== Human in vivo 3-minute salivary pellicle formed on dental ceramic ==

Within minutes of exposure to saliva, any surface in the mouth becomes coated with an adsorbed protein layer called the acquired pellicle. Ceramic restorative specimens were worn in the buccal sulcus of the lower jaw of healthy non-smokers for 3 minutes. The bound proteins were then eluted, run on a gel and identified by mass spectrometry, as part of a comparison of restorative materials with bovine enamel.

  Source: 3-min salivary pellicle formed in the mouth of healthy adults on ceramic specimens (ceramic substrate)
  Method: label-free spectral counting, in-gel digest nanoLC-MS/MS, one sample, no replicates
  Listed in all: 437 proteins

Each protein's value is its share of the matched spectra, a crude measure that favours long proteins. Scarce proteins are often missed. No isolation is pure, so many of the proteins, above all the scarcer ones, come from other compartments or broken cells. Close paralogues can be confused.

gene name	accession	abundance (%)	usual location
ZG16B	ZG16B_HUMAN	3.7	
TGM3	Q08188	2.6	cytoplasm
S100A9	P06702	2.1	secreted and cytoplasm
ACTB/ACTG1	P60709	2	cytoplasm and cytoskeleton
PIP	P12273	2	secreted
LYZ	P61626	1.8	secreted
C4B	P0C0L5	1.6	secreted and synapse
S100A8	P05109	1.6	secreted and cytoplasm
KRT14	P02533	1.3	cytoplasm and nucleus
KRT5	P13647	1.2	cytoplasm
ACTN4	O43707	1	nucleus and cytoplasm
LTF	P02788	0.94	secreted and cytoplasmic granule
CA6	P23280	0.91	secreted
KRT16	P08779	0.9	
DSP	P15924	0.85	cell junction and desmosome
DEFA1/DEFA3	P59665	0.77	secreted
APOA1	P02647	0.73	secreted
KRT6A	P02538	0.7	
MPO	P05164	0.7	lysosome
GSN	P06396	0.69	cytoplasm and cytoskeleton
IGHG1	P0DOX5	0.68	secreted and cell membrane
PKM	P14618	0.66	cytoplasm and nucleus
AMY1A	AMY1_HUMAN	0.59	
ALB	P02768	0.58	secreted
CST1	P01037	0.56	secreted
C3	P01024	0.56	secreted and cell surface
TUBB4B	P68371	0.53	cytoplasm and cytoskeleton
DSG1	Q02413	0.52	cell membrane and cell junction
ALDOA	P04075	0.5	cytoplasm and myofibril
TLN1	Q9Y490	0.47	cell projection and ruffle membrane
THBS1	P07996	0.47	secreted and cell surface
PRTN3	P24158	0.47	cytoplasmic granule and secreted
FGB	P02675	0.45	secreted
P0DOX7	P0DOX7	0.45	secreted and cell membrane
TUBA1B	P68363	0.45	cytoplasm and cytoskeleton
FGG	P02679	0.44	secreted
SLPI	P03973	0.39	secreted
LPO	P22079	0.39	secreted and cytoplasm
LCP1	P13796	0.39	cytoplasm and cytoskeleton
PYGL	P06737	0.39	cytoplasm and cytosol
SERPINB1	P30740	0.39	secreted and cytoplasm
G6PD	P11413	0.38	cytoplasm and cytosol
YWHAE	P62258	0.38	nucleus and cytoplasm
HK3	P52790	0.37	
BPIFA2	Q96DR5	0.35	secreted
NAGK	Q9UJ70	0.35	
PGK1	P00558	0.34	cytoplasm and cytosol
ACTN1	P12814	0.34	cytoplasm and cytoskeleton
IQGAP1	P46940	0.34	cell membrane and nucleus
ITIH2	P19823	0.34	secreted
MGP	P08493	0.34	secreted
S100A12	P80511	0.34	secreted and cytoplasm
FBLN1	P23142	0.33	secreted and extracellular space
JUP	P14923	0.31	cell junction and adherens junction
ANXA1	P04083	0.31	nucleus and cytoplasm
PRR27	Q6MZM9	0.31	secreted
GAPDH	P04406	0.3	cytoplasm and cytosol
KRT78	Q8N1N4	0.3	
QPCT	Q16769	0.29	secreted
YWHAZ	P63104	0.29	cytoplasm and melanosome
GCA	P28676	0.29	cytoplasm and cytoplasmic granule membrane
HSP90AA1	P07900	0.29	nucleus and cytoplasm
NCF2	P19878	0.28	cytoplasm
TPM3	P06753	0.28	cytoplasm and cytoskeleton
CFH	P08603	0.28	secreted
KRT17	Q04695	0.26	cytoplasm
MAMDC2	Q7Z304	0.26	secreted and extracellular space
KRT13	P13646	0.25	
IGHG2	P01859	0.25	secreted and cell membrane
AZU1	P20160	0.24	cytoplasmic granule membrane
DSC1	Q08554	0.23	cell membrane and cell junction
ANXA2	P07355	0.23	secreted and extracellular space
P0DOX8	P0DOX8	0.23	secreted and cell membrane
TPM4	P67936	0.23	cytoplasm and cytoskeleton
FBLN5	Q9UBX5	0.23	secreted and extracellular space
ARG1	P05089	0.23	cytoplasm and cytoplasmic granule
PIGR	P01833	0.22	cell membrane and secreted
SFN	P31947	0.22	cytoplasm and nucleus
PFN1	P07737	0.22	cytoplasm and cytoskeleton
RNASE3	P12724	0.21	secreted
CST4	P01036	0.21	secreted
CRNN	Q9UBG3	0.21	cytoplasm
ATP6V1B2	P21281	0.21	apical cell membrane and melanosome
EEF1A1/EEF1A1P5	P68104	0.2	cytoplasm and nucleus
MUC7	Q8TAX7	0.2	secreted
ELANE	P08246	0.2	cytoplasmic vesicle and phagosome
ATP6V1A	P38606	0.2	cytoplasm and cytosol
PGD	P52209	0.2	cytoplasm
FERMT3	Q86UX7	0.2	cell projection and podosome
PRDX4	Q13162	0.2	cytoplasm and endoplasmic reticulum
MYL6	P60660	0.2	
C5	P01031	0.19	secreted and target cell membrane
CAPN1	P07384	0.19	cytoplasm and cell membrane
DMBT1	Q9UGM3	0.19	secreted
NCF1	P14598	0.19	cytoplasm and cytosol
IGHM	P01871	0.18	secreted and cell membrane
GNAI2	P04899	0.18	cytoplasm and cytoskeleton
MYH9	P35579	0.18	cytoplasm and cytoskeleton
CFL1	P23528	0.18	nucleus and cytoplasm
A2ML1	A8K2U0	0.18	secreted
VIM	P08670	0.18	cytoplasm and cytoskeleton
PLOD1	Q02809	0.17	rough endoplasmic reticulum membrane
QSOX1	O00391	0.17	Golgi and secreted
KRT4	P19013	0.17	
FGA	P02671	0.17	secreted
PAM	P19021	0.16	cytoplasmic vesicle and secretory vesicle membrane
RETN	Q9HD89	0.16	secreted
IGHA1	P01876	0.15	secreted and cell membrane
CST2	P09228	0.15	secreted
CTSG	P08311	0.15	cell membrane and cytoplasmic granule
CAPG	P40121	0.15	nucleus and cytoplasm
VTN	P04004	0.15	secreted and extracellular space
KLK10	O43240	0.15	secreted
SERPINB12	Q96P63	0.15	cytoplasm
PTPN6	P29350	0.15	cytoplasm and nucleus
KRT80	Q6KB66	0.15	
CORO1A	P31146	0.15	cytoplasm and cytoskeleton
ALAD	P13716	0.15	cytoplasm and cytosol
CSTB	P04080	0.15	cytoplasm and nucleus
ACTR3	P61158	0.15	cytoplasm and cytoskeleton
GPX3	P22352	0.15	secreted
CASP14	P31944	0.15	cytoplasm and nucleus
CAT	P04040	0.15	peroxisome
KPNB1	Q14974	0.14	cytoplasm and nucleus
UBA1	P22314	0.14	cytoplasm and mitochondrion
AZGP1	P25311	0.14	secreted
SERPINB3	P29508	0.14	cytoplasm
HRG	P04196	0.14	secreted
YWHAB	P31946	0.14	cytoplasm and melanosome
TGM1	P22735	0.13	membrane
PPP1CA	P62136	0.13	cytoplasm and nucleus
YWHAH	Q04917	0.13	
CAPZA1	P52907	0.13	cytoplasm and cytoskeleton
SPRR3	Q9UBC9	0.13	cytoplasm
CAP1	Q01518	0.13	cell membrane
APOE	P02649	0.13	secreted and extracellular space
ANP32A	P39687	0.13	nucleus and cytoplasm
PSAP	P07602	0.13	lysosome and secreted
HNRNPA2B1	P22626	0.13	nucleus and nucleoplasm
CLIC1	O00299	0.13	nucleus and cytoplasm
ADH7	P40394	0.12	cytoplasm
SBSN	Q6UWP8	0.12	secreted
EZR	P15311	0.12	apical cell membrane and cell projection
CTSD	P07339	0.12	lysosome and melanosome
HTRA1	Q92743	0.12	cell membrane and secreted
ITGBL1	O95965	0.12	secreted
MMP9	P14780	0.12	secreted and extracellular space
GPI	P06744	0.12	cytoplasm and secreted
CST5	P28325	0.12	secreted
P4HB	P07237	0.12	endoplasmic reticulum and melanosome
LDHA	P00338	0.12	cytoplasm
ERO1A	Q96HE7	0.12	endoplasmic reticulum and Golgi
KPRP	Q5T749	0.12	cytoplasm
ECM1	Q16610	0.12	secreted and extracellular space
PRDX1	Q06830	0.12	cytoplasm and melanosome
SERPINA1	P01009	0.12	secreted and endoplasmic reticulum
TKT	P29401	0.12	
TUBB	P07437	0.12	cytoplasm and cytoskeleton
NCF4	Q15080	0.12	cytoplasm and cytosol
OSTF1	Q92882	0.12	cytoplasm
BPIFB1	Q8TDL5	0.11	secreted
DSG3	P32926	0.11	cell membrane and cell junction
PON1	P27169	0.11	secreted and extracellular space
RNASE4	P34096	0.11	secreted
TINAGL1	Q9GZM7	0.11	secreted
ARHGDIB	P52566	0.11	cytoplasm and cytosol
EEF2	P13639	0.11	cytoplasm and nucleus
ARPC2	O15144	0.11	cytoplasm and cytoskeleton
FN1	P02751	0.11	secreted and extracellular space
PPP2R1A	P30153	0.11	cytoplasm and nucleus
APOA2	P02652	0.1	secreted
PLG	P00747	0.1	secreted
PPP2CA/PPP2CB	P67775	0.1	cytoplasm and nucleus
CRISP3	P54108	0.1	secreted
LEG1	Q6P5S2	0.1	secreted
ANP32B	Q92688	0.1	nucleus and cytoplasm
TPP1	O14773	0.1	lysosome and melanosome
HSPA1A/HSPA1B	P0DMV8	0.1	cytoplasm and nucleus
GSTP1	P09211	0.1	cytoplasm and mitochondrion
GAS6	Q14393	0.1	secreted
VSIG10L	Q86VR7	0.1	membrane
GSDMA	Q96QA5	0.1	cytoplasm and perinuclear region
PDCD6	O75340	0.095	endoplasmic reticulum and cytoplasmic vesicle
MYL12A/MYL12B	P19105	0.095	
CAMP	P49913	0.095	secreted and vesicle
VASP	P50552	0.095	cytoplasm and cytoskeleton
H4C1	P62805	0.095	nucleus and chromosome
CAPNS1	P04632	0.095	cytoplasm and cell membrane
PRDX5	P30044	0.095	mitochondrion and cytoplasm
EIF4A1/EIF4A2	P60842	0.095	cytoplasm and perinuclear region
IGKC	P01834	0.095	secreted and cell membrane
TXN	P10599	0.095	nucleus and cytoplasm
ACTR2	P61160	0.088	cytoplasm and cytoskeleton
SPARCL1	Q14515	0.088	secreted and extracellular space
NCCRP1	Q6ZVX7	0.088	cytoplasm
IGLC2/IGLC3	P0DOY2	0.088	secreted and cell membrane
CSTA	P01040	0.088	cytoplasm
LCN2	P80188	0.088	secreted and cytoplasmic granule lumen
RO60	P10155	0.088	cytoplasm
HSP90AB1	P08238	0.088	cytoplasm and melanosome
YWHAG	P61981	0.088	cytoplasm and cytosol
HSPB1	P04792	0.088	cytoplasm and nucleus
S100A11	P31949	0.088	cytoplasm and nucleus
FABP5	Q01469	0.088	cytoplasm and nucleus
MTHFD1	P11586	0.088	cytoplasm
ARPC4	P59998	0.088	cytoplasm and cytoskeleton
WDR1	O75083	0.088	cytoplasm and cytoskeleton
PRDX6	P30041	0.088	cytoplasm and lysosome
CP	P00450	0.088	secreted
PCBP1	Q15365	0.08	nucleus and cytoplasm
ARPC3	O15145	0.08	cytoplasm and cytoskeleton
RPSA	P08865	0.08	cell membrane and cytoplasm
ORM1	P02763	0.08	secreted
TUBA4A	P68366	0.08	cytoplasm and cytoskeleton
RAC2	P15153	0.08	cytoplasm
EFEMP1	Q12805	0.08	secreted and extracellular space
CPNE3	O75131	0.08	nucleus and cytoplasm
KRT86	O43790	0.073	
GC	P02774	0.073	secreted
RNH1	P13489	0.073	cytoplasm and nucleus
VCL	P18206	0.073	cell membrane and cell junction
CPN1	P15169	0.073	secreted and extracellular space
DPYSL2	Q16555	0.073	cytoplasm and cytosol
PADI2	Q9Y2J8	0.073	cytoplasm
DSC3	Q14574	0.073	cell membrane and cell junction
KRT31	Q15323	0.073	
PDIA6	Q15084	0.073	endoplasmic reticulum and cell membrane
UBA52/RPS27A/UBB/…	P62987	0.073	cytoplasm and nucleus
CDSN	Q15517	0.073	secreted
CST3	P01034	0.073	secreted
PPIA	P62937	0.073	cytoplasm and secreted
GBE1	Q04446	0.066	
ANP32E	Q9BTT0	0.066	cytoplasm and nucleus
PDIA4	P13667	0.066	endoplasmic reticulum and melanosome
PLBD1	Q6P4A8	0.066	lysosome
NPEPPS	P55786	0.066	cytoplasm and cytosol
SFRP1	Q8N474	0.066	secreted
NME1	P15531	0.066	cytoplasm and nucleus
PADI1	Q9ULC6	0.066	cytoplasm
CD14	P08571	0.066	cell membrane and secreted
APOD	P05090	0.066	secreted
STK4	Q13043	0.066	cytoplasm and nucleus
CLU	P10909	0.066	secreted and cytoplasm
MYO1F	O00160	0.066	
BIN2	Q9UBW5	0.066	cytoplasm and cell projection
GALC	P54803	0.066	lysosome
ACTC1/ACTA1	P68032	0.066	cytoplasm and cytoskeleton
EHD1/EHD3	Q9H4M9	0.066	recycling endosome membrane and early endosome membrane
KLK1	P06870	0.066	
CDA	P32320	0.066	
IGHV3-9/IGHV3-43D	P01782	0.058	secreted and cell membrane
YWHAQ	P27348	0.058	cytoplasm
GGCT	O75223	0.058	
MUC5B	Q9HC84	0.058	secreted
TF	P02787	0.058	secreted
S100P	P25815	0.058	nucleus and cytoplasm
S100A14	Q9HCY8	0.058	cytoplasm
ITIH4	Q14624	0.058	secreted
VAT1	Q99536	0.058	cytoplasm and mitochondrion
JCHAIN	P01591	0.058	secreted
ALDH3A1	P30838	0.058	cytoplasm
C8A	P07357	0.058	secreted and target cell membrane
ITIH1	P19827	0.058	secreted
RASSF2	P50749	0.058	nucleus and cytoplasm
FLG	P20930	0.058	cytoplasmic granule
FUCA1	P04066	0.058	lysosome
HNRNPA1	P09651	0.058	nucleus and cytoplasm
PKP1	Q13835	0.058	cell junction and desmosome
DDX39B	Q13838	0.058	nucleus and cytoplasm
KRT82	Q9NSB4	0.058	
AHCY	P23526	0.058	cytoplasm and melanosome
IGHV3-23/IGHV3-30/IGHV3-35	P01764	0.058	secreted and cell membrane
HSPA5	P11021	0.058	endoplasmic reticulum and melanosome
CALML3	P27482	0.058	
CORO7	P57737	0.058	Golgi and cytoplasmic vesicle
LAMB2	P55268	0.051	secreted and extracellular space
SERPIND1	P05546	0.051	
DNAJC3	Q13217	0.051	endoplasmic reticulum
DBNL	Q9UJU6	0.051	cytoplasm and cytoskeleton
APCS	P02743	0.051	secreted
PCNA	P12004	0.051	nucleus
DCD	P81605	0.051	secreted and membrane
SAA4	P35542	0.051	secreted
RPL12	P30050	0.051	cytoplasm
ALDOC	P09972	0.051	
ZYX	Q15942	0.051	cytoplasm and cytoskeleton
ARF1/ARF3	P84077	0.051	Golgi and synapse
HABP2	Q14520	0.051	secreted
H2BC4/H2BC5/H2BC9/…	P62807	0.051	nucleus and chromosome
ENO1	P06733	0.051	cytoplasm and cell membrane
MAPRE1	Q15691	0.051	cytoplasm and cytoskeleton
IGKV3-20	P01619	0.051	secreted and cell membrane
HNRNPK	P61978	0.051	cytoplasm and nucleus
PFKL	P17858	0.051	cytoplasm
GMFG	O60234	0.051	
IGHG3	P01860	0.051	secreted and cell membrane
SULT1A1/SULT1A2	P50225	0.051	cytoplasm
BPI	P17213	0.044	secreted and cytoplasmic granule membrane
CPNE1	Q99829	0.044	nucleus and cytoplasm
AHSG	P02765	0.044	secreted
LGALS7	P47929	0.044	cytoplasm and nucleus
APP	P05067	0.044	cell membrane and membrane
S100A7	P31151	0.044	cytoplasm and secreted
APOA4	P06727	0.044	secreted
ARPC1B	O15143	0.044	cytoplasm and cytoskeleton
ST13/ST13P4	P50502	0.044	cytoplasm
FMOD	Q06828	0.044	secreted and extracellular space
NT5C2	P49902	0.044	cytoplasm and cytosol
RRAGA	Q7L523	0.044	cytoplasm and nucleus
ASAH1	Q13510	0.044	lysosome and secreted
ALDH9A1	P49189	0.044	cytoplasm and cytosol
PRKCD	Q05655	0.044	cytoplasm and perinuclear region
BLMH	Q13867	0.044	cytoplasm and cytoplasmic granule
CDC42	P60953	0.044	cell membrane and cytoplasm
DCXR	Q7Z4W1	0.044	membrane
C9	P02748	0.044	secreted and target cell membrane
CNN2	Q99439	0.044	
VCP	P55072	0.044	cytoplasm and cytosol
HARS	SYHC_HUMAN	0.044	
AKR7A2	O43488	0.044	mitochondrion and Golgi
EFHD2	Q96C19	0.044	membrane raft
RRAGC	Q9HB90	0.037	cytoplasm and nucleus
PDCD6IP	Q8WUM4	0.037	cytoplasm and cytosol
EEF1G	P26641	0.037	
RPS10	P46783	0.037	cytoplasm and nucleus
MMP8	P22894	0.037	cytoplasmic granule and secreted
SPRR1B	P22528	0.037	cytoplasm
EIF3L	Q9Y262	0.037	cytoplasm
H2AC4/H2AC6/H2AC7/…	P04908	0.037	nucleus and chromosome
RHOA	P61586	0.037	cell membrane and cytoplasm
KRT23	Q9C075	0.037	
KRT6C	P48668	0.037	
LMNA	P02545	0.037	nucleus and nucleoplasm
KRT6B	P04259	0.037	
XP32	XP32_HUMAN	0.037	
ETF1	P62495	0.037	cytoplasm
TMPRSS11E	Q9UL52	0.037	cell membrane and secreted
LCN1	P31025	0.037	secreted
NDRG1	Q92597	0.037	cytoplasm and cytosol
F2	P00734	0.037	secreted and extracellular space
PRDX2	P32119	0.037	cytoplasm
SERPINA3	P01011	0.037	secreted
PDIA3	P30101	0.037	endoplasmic reticulum and melanosome
B2M	P61769	0.037	secreted and cell surface
HNRNPD	Q14103	0.037	nucleus and cytoplasm
IGKV4-1	P06312	0.037	secreted and cell membrane
DMD	P11532	0.037	cell membrane and sarcolemma
CDH1	P12830	0.037	cell junction and adherens junction
KRT19	P08727	0.037	
FUBP1	Q96AE4	0.029	nucleus
HSPA8	P11142	0.029	cytoplasm and melanosome
AHNAK	Q09666	0.029	nucleus
RPS19	P39019	0.029	cytoplasm and nucleus
SERPINC1	P01008	0.029	secreted and extracellular space
VPS35	Q96QK1	0.029	cytoplasm and membrane
SRSF3	P84103	0.029	nucleus and cytoplasm
STAT5B	P51692	0.029	cytoplasm and nucleus
IDH1	O75874	0.029	cytoplasm and cytosol
HCLS1	P14317	0.029	membrane and cytoplasm
LGALS3	P17931	0.029	cytoplasm and nucleus
ALOX12B	O75342	0.029	cytoplasm and perinuclear region
CRIM1	Q9NZV1	0.029	secreted and cell membrane
GRB2	P62993	0.029	nucleus and cytoplasm
KRT3	P12035	0.029	
NUCB2	P80303	0.029	Golgi and membrane
IVL	P07476	0.029	cytoplasm
HPX	P02790	0.029	secreted
HNRNPF	P52597	0.029	nucleus and nucleoplasm
BPIFB2	Q8N4F0	0.029	secreted
CCL28	Q9NRJ3	0.029	secreted
HBB	P68871	0.029	
CRABP2	P29373	0.029	cytoplasm and endoplasmic reticulum
CAPZB	P47756	0.029	cytoplasm and cytoskeleton
IGHV4-34/IGHV4-39/IGHV4-59/…	P06331	0.029	secreted and cell membrane
CTSB	P07858	0.029	lysosome and melanosome
PPP3CA/PPP3CB	Q08209	0.029	cytoplasm and cell membrane
PTX3	P26022	0.029	secreted
KLK13	Q9UKR3	0.029	secreted
STAT3	P40763	0.029	cytoplasm and nucleus
EIF5	P55010	0.029	cytoplasm
C8G	P07360	0.029	secreted and target cell membrane
S100A6	P06703	0.029	nucleus and cytoplasm
PRADC1	Q9BSG0	0.029	secreted
PGLYRP1	O75594	0.029	secreted and cytoplasmic granule
MEMO1	Q9Y316	0.029	
PLEK	P08567	0.029	
AGL	P35573	0.029	cytoplasm
RAN	P62826	0.029	nucleus and cytoplasm
SRI	P30626	0.029	cytoplasm and sarcoplasmic reticulum membrane
EIF6	P56537	0.029	cytoplasm and nucleus
TNFAIP8	O95379	0.029	cytoplasm
H3-4/H3C1/H3C15/…	Q16695	0.029	nucleus and chromosome
HBA1	P69905	0.029	
TPM2	P07951	0.029	cytoplasm and cytoskeleton
PPP1CB	P62140	0.029	cytoplasm and nucleus
GRN	P28799	0.029	secreted and lysosome
IL1RN	P18510	0.029	secreted and cytoplasm
EIF2S1	P05198	0.029	cytoplasm and stress granule
EEF1D	P29692	0.022	nucleus
SPTAN1	Q13813	0.022	cytoplasm and cytoskeleton
CHID1	Q9BWS9	0.022	secreted and lysosome
PERP	Q96FX8	0.022	cell junction and desmosome
UGGT1	Q9NYU2	0.022	endoplasmic reticulum
AMPD3	Q01432	0.022	
SPRR2A/SPRR2B/SPRR2D/…	P35326	0.022	secreted and extracellular space
RAB27A	P51159	0.022	membrane and melanosome
PRELP	P51888	0.022	secreted and extracellular space
AP1B1	Q10567	0.022	Golgi and cytoplasmic vesicle
CBR1	P16152	0.022	cytoplasm
SDR9C7	Q8NEX9	0.022	cytoplasm
GYG1	P46976	0.022	cytoplasm and nucleus
HYAL1	Q12794	0.022	secreted and lysosome
COL1A2	P08123	0.022	secreted and extracellular space
SERPINB2	P05120	0.022	cytoplasm and secreted
SPTBN4	Q9H254	0.022	cytoplasm and cytoskeleton
RPL22	P35268	0.022	cytoplasm
CHMP4B	Q9H444	0.022	cytoplasm and cytosol
SERPINB5	P36952	0.022	secreted and extracellular space
P0DOX2	P0DOX2	0.022	secreted and cell membrane
IGLV3-21/IGLV3-9	P80748	0.022	secreted and cell membrane
IGKV2-24	A0A0C4DH68	0.022	secreted and cell membrane
NACA	E9PAV3	0.022	cytoplasm and nucleus
RAB7A	P51149	0.022	cytoplasmic vesicle and phagosome membrane
APOM	O95445	0.022	secreted
PSMB6	P28072	0.022	cytoplasm and nucleus
GM2A	P17900	0.022	lysosome
RAB1A/RAB1B/RAB1C	P62820	0.022	Golgi and endoplasmic reticulum
SETSIP/SET	P0DME0	0.022	cytoplasm and nucleus
RHOG	P84095	0.022	cell membrane
PARK7	Q99497	0.022	cell membrane and cytoplasm
SERPINB13	Q9UIV8	0.022	cytoplasm
SIL1	Q9H173	0.022	endoplasmic reticulum
ESD	P10768	0.022	cytoplasm and cytoplasmic vesicle
KLK12	Q9UKR0	0.022	secreted
LGALS1	P09382	0.022	secreted and extracellular space
NPM1	P06748	0.022	nucleus and nucleolus
TPT1	P13693	0.022	cytoplasm

Salivary gland products such as ZG16B, prolactin-inducible protein, lysozyme and cystatin-SN appear near the top together with many neutrophil proteins, including S100A8/A9, myeloperoxidase, defensin 1, myeloblastin and plastin-2. Cytoskeletal and glycolytic proteins (actin, alpha-actinin-4, tubulins, aldolase, pyruvate kinase) suggest that material from whole cells, such as leukocytes or shed epithelium, is also captured.